**Mus musculus Ints7, Integrator complex subunit 7**

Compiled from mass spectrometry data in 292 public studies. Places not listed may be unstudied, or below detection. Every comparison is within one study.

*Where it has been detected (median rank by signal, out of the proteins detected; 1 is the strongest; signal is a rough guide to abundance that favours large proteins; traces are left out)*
  Th17 cells — #710 of 6000 (1 study)
  intestinal epithelial cells — #850 of 7300 (1 study)
  gastruloids — #920 of 5000 (1 study)
  pre-B cells — #730 of 3100 (1 study)
  LM3 cells — #1100 of 5800 (1 study)
  spermatocytes — #1300 of 7000 (1 study)
  subcutaneous adipose tissue — #1500 of 8700 (1 study)
  neocortex — #1200 of 5100 (1 study)
  round spermatids — #1300 of 6100 (2 studies, 710 to 1900)
  intestine — #1500 of 8000 (1 study)
  N9 microglia — #1300 of 6300 (1 study)
  marginal zone B cells — #1200 of 4900 (1 study)
  splenic marginal zone B cells — #1200 of 4900 (1 study)
  immortalized bone marrow-derived macrophages — #1200 of 4800 (2 studies, 320 to 2100)
  visceral adipose tissue — #1600 of 8700 (1 study)
  blood progenitor cells — #1600 of 8300 (1 study)
  primary neurons — #1700 of 9200 (1 study)
  calvaria — #1200 of 4600 (1 study)
  activated CD4+ T cells — #1300 of 4600 (2 studies, 940 to 1600)
  B cells — #1500 of 6800 (2 studies, 1300 to 1800)
  somites — #1600 of 7500 (1 study)
  ileum — #1500 of 6100 (1 study)
  γδT17 cells — #1500 of 6100 (1 study)
  anterior presomitic mesoderm — #1600 of 7500 (1 study)
  embryo — #1400 of 5700 (1 study)
  posterior presomitic mesoderm — #1700 of 7400 (1 study)
  NSC-34 cells — #1600 of 6300 (1 study)
  spinal cord neural stem cells — #1500 of 5400 (1 study)
  head — #1600 of 5800 (1 study)
  lymph node T cells — #1800 of 7000 (1 study)
  distal colon — #1600 of 6000 (1 study)
  activated B cells — #1900 of 7800 (2 studies, 1800 to 2000)
  fetal liver HSPCs — #1300 of 3300 (1 study)
  MutuDC cells — #1800 of 6400 (1 study)
  embryo head — #1900 of 7400 (1 study)
  spleen B cells — #1700 of 5900 (2 studies, 1700 to 1800)
  B16-F10 cells — #1900 of 7400 (1 study)
  proximal colon — #1800 of 5900 (1 study)
  ML-1 cells — #1900 of 7000 (1 study)
  Pfa1 cells — #1500 of 4100 (1 study)
  intestinal organoids — #1600 of 4600 (3 studies, 1200 to 3700)
  lymph node fibroblastic reticular cells — #1300 of 2800 (1 study)
  neural progenitor cells — #1600 of 4600 (2 studies, 840 to 2400)
  CD8+ T cells — #1900 of 6500 (14 studies, middle half 1500 to 2800)
  KP-1 cells — #1500 of 3600 (1 study)
  cytotoxic T cells — #2000 of 6600 (5 studies, 1900 to 2900)
  spermatogonia — #2000 of 5900 (2 studies, 1500 to 2400)
  mesangial cells — #1500 of 3500 (1 study)
  glomerular endothelial cells — #1700 of 4000 (1 study)
  embryonic cerebral cortex — #2100 of 6200 (2 studies, 710 to 3500)
  immortalized macrophages — #1900 of 4900 (1 study)
  preCFU-E bone marrow progenitors — #1800 of 4400 (1 study)
  retinal progenitor cells — #1900 of 4700 (1 study)
  Y1 cells — #1600 of 3400 (1 study)
  Ba/F3 cells — #2000 of 4900 (3 studies, 1400 to 2000)
  neural stem cells — #1800 of 4000 (3 studies, 1700 to 1900)
  KPK cells — #1700 of 3700 (1 study)
  thymus — #2600 of 7800 (3 studies, 2000 to 3500)
  AML12 cells — #1900 of 4100 (3 studies, 1800 to 4000)
  MH22a cells — #2300 of 6300 (1 study)
  naive CD8+ T cells — #2000 of 4700 (2 studies, 980 to 3000)
  embryonic fibroblasts — #2400 of 6400 (16 studies, middle half 1800 to 3700)
  T cells — #2500 of 6800 (2 studies, 1600 to 3300)
  cortical astrocytes — #2400 of 6500 (1 study)
  bone marrow monocytes — #1900 of 4100 (1 study)
  bone marrow pro/pre-B cells — #2000 of 4200 (1 study)
  colon epithelial cells — #2300 of 5800 (4 studies, 1800 to 3300)
  colon — #2700 of 7500 (3 studies, 260 to 4400)
  bone marrow — #2700 of 7600 (2 studies, 2300 to 3200)
  natural killer cells — #2100 of 4600 (1 study)
  embryonic stem cells — #2200 of 5100 (20 studies, middle half 1800 to 2600)
  microglia — #2700 of 7400 (3 studies, 2400 to 3000)
  BV-2 cells — #2500 of 6100 (4 studies, 1600 to 3300)
  naive CD4+ T cells — #2100 of 4200 (2 studies)
  Hoxb8 progenitor cells — #2200 of 4800 (1 study)
  colon epithelium (Mus musculus with Citrobacter rodentium) — #2600 of 6300 (1 study)
  AML cells — #2400 of 5600 (1 study)
  Th2 cells — #2800 of 7200 (2 studies, 2100 to 3500)
  spinal cord stem cell cultures — #2300 of 4900 (1 study)
  colon (Mus musculus with Citrobacter rodentium) — #2400 of 4700 (1 study)
  CD4+ T cells — #2900 of 7100 (7 studies, 1600 to 3900)
  heart — #2700 of 6000 (2 studies, 1500 to 3900)
  kidney medullary cells — #2300 of 4200 (1 study)
  spleen — #3100 of 7800 (8 studies, middle half 2700 to 3900)
  mIMCD-3 cells — #2500 of 5100 (2 studies, 2300 to 2700)
  pluripotent stem cells — #3000 of 7000 (1 study)
  cortical neurons (Mus musculus with West Nile virus) — #2500 of 4800 (1 study)
  spinal cord macrophages — #3300 of 8400 (1 study)
  fibroblasts — #2900 of 6400 (2 studies, 2300 to 3500)
  testis — #2800 of 5900 (7 studies, 760 to 5900)
  bone marrow neutrophils — #2500 of 4200 (1 study)
  E0771 cells — #2900 of 6000 (1 study)
  MEF cells — #2700 of 5100 (1 study)
  LLC cells — #2800 of 5500 (1 study)
  gastric epithelial cells — #2600 of 4400 (1 study)
  bEnd.3 cells — #2900 of 5600 (1 study)
  bone marrow inflammatory monocytes — #3200 of 6700 (1 study)
  IMG microglial cells — #3500 of 7700 (2 studies, 3100 to 3800)
  preMegE bone marrow progenitors — #2600 of 4200 (1 study)
  inhibitory forebrain neurons — #2400 of 3800 (1 study)
  muscle stem cells — #3300 of 6900 (1 study)
  NIH-3T3 cells — #3000 of 5700 (5 studies, 1400 to 3300)
  spleen T cells — #2300 of 3300 (1 study)
  primary myoblasts — #2500 of 4100 (1 study)
  B16 cells — #3000 of 5600 (1 study)
  dentate gyrus — #2700 of 4700 (1 study)
  cortical neurons — #3000 of 5800 (6 studies, 1600 to 4300)
  preosteoclasts — #3000 of 5600 (1 study)
  glomeruli — #4000 of 9700 (1 study)
  skin fibroblasts — #3000 of 5400 (1 study)
  cardiac outflow tract — #3300 of 6200 (1 study)
  forebrain excitatory neurons — #2800 of 4700 (1 study)
  hepatoma cells — #3900 of 8600 (1 study)
  CGR8 cells — #3300 of 6000 (1 study)
  lung neutrophils — #2800 of 4200 (1 study)
  blastocyst — #2800 of 4400 (3 studies, 2600 to 3600)
  glomerulus — #3400 of 6200 (2 studies, 2300 to 4500)
  cultured microglia — #3600 of 7000 (1 study)
  bone marrow-derived macrophages — #3800 of 7800 (3 studies, 3700 to 5400)
  hematopoietic progenitor cells — #3500 of 6600 (1 study)
  RAW264.7 cells — #3100 of 5100 (2 studies, 2900 to 3400)
  C2C12 cells — #3400 of 6100 (2 studies, 3400 to 3500)
  CLU177 cells — #2800 of 4100 (1 study)
  liver endothelial cells — #2800 of 4100 (1 study)
  podocytes — #3300 of 5500 (2 studies, 2100 to 4500)
  retina — #3600 of 6500 (4 studies, 1000 to 5300)
  pancreatic epithelial cells — #3300 of 5400 (1 study)
  striatum — #4200 of 8800 (1 study)
  neuroblastoma tumor — #4100 of 8200 (2 studies, 4000 to 4200)
  Paneth cells — #3100 of 4600 (1 study)
  Paneth cells (Mus musculus with Salmonella enterica) — #3100 of 4600 (1 study)
  hippocampal neurons — #4100 of 8000 (1 study)
  iKras PDAC cells — #3300 of 5100 (1 study)
  forebrain — #4000 of 7600 (1 study)
  pancreatic islets — #4200 of 8400 (3 studies, 4000 to 4700)
  lung adenocarcinoma cells — #3400 of 5500 (1 study)
  hepatocytes — #3900 of 7100 (2 studies, 3500 to 4300)
  liver — #3900 of 7000 (19 studies, middle half 3100 to 4700)
  pancreatic cancer cells — #3900 of 7100 (1 study)
  kidney — #4100 of 7700 (6 studies, 1900 to 5000)
  activated splenocytes — #3300 of 5000 (1 study)
  ovary — #3900 of 6900 (2 studies, 3400 to 4400)
  small cell lung cancer cells — #3600 of 5700 (1 study)
  splenic red pulp macrophages — #3800 of 6400 (1 study)
  stomach — #4200 of 7700 (2 studies, 4100 to 4300)
  lung — #3900 of 6800 (8 studies, middle half 3200 to 4500)
  Hepa 1-6 cells — #4200 of 7800 (1 study)
  pancreatic cancer organoids — #3500 of 5100 (1 study)
  peritoneal macrophages — #4100 of 6800 (1 study)
  adipose tissue — #4000 of 6500 (1 study)
  kidney glomerulus — #4700 of 8800 (1 study)
  hippocampus — #4400 of 7600 (2 studies, 4300 to 4500)
  large intestine — #4300 of 7300 (1 study)
  tenocytes — #4000 of 6200 (1 study)
  BMA3.1A7 cells — #3800 of 5500 (1 study)
  cortex — #4200 of 6700 (1 study)
  paw skin — #4300 of 6900 (2 studies, 4000 to 4600)
  pancreas — #4700 of 7900 (1 study)
  brain endothelial cells — #4500 of 7200 (1 study)
  mini-oocytes — #4200 of 6000 (1 study)
  lung fibroblasts — #4600 of 7100 (1 study)
  MIN6 cells — #5000 of 8300 (1 study)
  mast cells — #4500 of 6600 (1 study)
  brain — #4900 of 7800 (5 studies, 3100 to 6400)
  gonadal white adipocytes — #5200 of 7600 (1 study)
  cerebral cortex — #6000 of 8600 (1 study)

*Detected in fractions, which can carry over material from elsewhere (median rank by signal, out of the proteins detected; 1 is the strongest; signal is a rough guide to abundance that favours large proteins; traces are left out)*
  forebrain, ribosome-enriched fraction — #100 of 400 (1 study)
  C2C12 cells, nucleus — #600 of 5800 (1 study)
  embryonic stem cells, nuclear extract — #550 of 3800 (1 study)
  neocortex, 80S ribosomes — #570 of 2200 (1 study)
  liver, pericentric heterochromatin — #630 of 2100 (1 study)
  liver, nucleus — #720 of 2800 (1 study)
  embryonic stem cells, chromatin — #840 of 3500 (3 studies, 760 to 1800)
  early differentiated embryonic stem cells, chromatin — #930 of 4200 (1 study)
  epiblast stem cells, chromatin — #1100 of 4000 (1 study)
  stem cells, chromatin — #1300 of 4600 (1 study)
  pluripotent stem cells, chromatin — #1500 of 5600 (1 study)
  embryonic stem cells, nucleus — #1700 of 6700 (1 study)
  brain microvessels, microvascular fragments — #2600 of 9100 (1 study)

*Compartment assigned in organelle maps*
  nucleus, non-chromatin — E14TG2a cells
  nucleus — liver

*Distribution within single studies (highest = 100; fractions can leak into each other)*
  mesangial cells 100, glomerular endothelial cells 89, podocytes 49
  fractions of neural stem cells: nucleus 100, whole 47, cytosol 35
  fractions of 4T1 cells: small extracellular vesicles 100, large extracellular vesicles 39, blebbisomes 35, 2800 g pellet 26, down to motile vesicles 4

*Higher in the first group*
  blastocyst vs full-grown oocyte, in blastocysts from C57BL/6J female x PWK/PhJ male mice, cultured in vitro from 8-cell embryos vs full-grown oocytes of C57BL/6J female mice: quantified only in Blastocyst (n=2)
  CRM12 C. rodentium-attached cells (6 dpi) vs uninfected, in EpCAM+ colonic epithelial cells sorted from distal colon of C57BL/6 mice: 1.3-fold (n=3)
  APP NL-G-F knock-in vs wild type, 12 months old, in CD11b-positive microglia isolated from cerebrum of mice: 2.2-fold (n=3)
  24 h activation with anti-CD3/CD28 vs resting, young mice, in naive CD4+ T cells purified from spleens of mice: 2.6-fold (n=3)

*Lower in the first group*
  ZNG1 mutant vs wild type, both with Beng50, in cultured mouse cells with mutant ZNG1 vs cultured mouse cells with wild-type ZNG1: 2-fold (n=4)
  day 4 neutrophils vs day 0 progenitors, control cells, in neutrophils differentiated from mouse Hoxb8 cells for 4 days vs mouse Hoxb8 cell-derived progenitors, before differentiation: 3.3-fold (n=3)
  4 weeks vs 1 week of age, in kidney of C57BL/6J mice: 2-fold (n=10)
  postnatal day 1 vs embryonic day 15.5, wild type, in whole lenses of postnatal day 1 C57BL/6J mice vs whole lenses of embryonic day 15.5 C57BL/6J mice: 1.4-fold (n=3)
  Neisseria OMVs (50 µg/mL, 24 h) vs PBS, in mouse macrophages in culture: 1.6-fold (n=3)
  IgE and IL-4 vs untreated, in cultured primary mouse mast cells: 1.5-fold (n=4)
  IL-4 and IL-33 vs untreated, in cultured primary mouse mast cells: 1.5-fold (n=4)
  E15.5 vs E14, in neocortex lysate of CD-1 mice: 2.4-fold (n=3)
  postnatal day 5 vs day 2, in oocytes isolated from mouse ovaries: 2.6-fold (n=6)
  14-week-old vs 4-week-old females, in sciatic nerve of C57BL/6J mice: quantified only in female 4 wk (n=3)

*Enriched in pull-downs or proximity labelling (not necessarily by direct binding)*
  anti-INTS7 IP vs control IgG, in immunoprecipitates from cultured bone marrow mesenchymal stem cells of C57BL/6 mice: quantified only in INTS7 IP (n=3)
  Homer1 intrabody-TurboID vs control TurboID, in biotinylated proteins captured from hippocampal CA1 pyramidal neurons of mice: quantified only in Homer1-TurboID (n=4)

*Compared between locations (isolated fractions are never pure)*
  MoVes vs small EVs, in extracellular vesicles from mouse 4T1 breast cancer cells: 25-fold lower (n=3)
  kidney vs brain, in Mus musculus: 1.5-fold higher (n=2)
  kidney vs liver, ZT7, in Mus musculus nuclear extract: 2.6-fold lower (n=3)
  liver vs brain, in Mus musculus: 1.5-fold higher (n=2)
  lung vs liver, ZT7, in Mus musculus nuclear extract: 2.4-fold lower (n=3)
  nucleus vs whole cell input, in mouse neural stem cells: 2.1-fold higher (n=4)
  nucleus vs cytosol, in mouse neural stem cells: 2.6-fold higher (n=4)
  podocytes vs endothelial cells, in Mus musculus: 1.8-fold lower (n=5)
  preCFU-E vs preMegE, both wild type, in Mus musculus: 1.7-fold higher (n=3)
  exosomes vs parental cell lysate, in Mus musculus T-cell blasts: 11-fold higher (n=3)
  TIS vs parental cell lysate, in Mus musculus T-cell blasts: 3.3-fold higher (n=3)
  thymus vs spleen, in Mus musculus: 1.6-fold higher (n=3)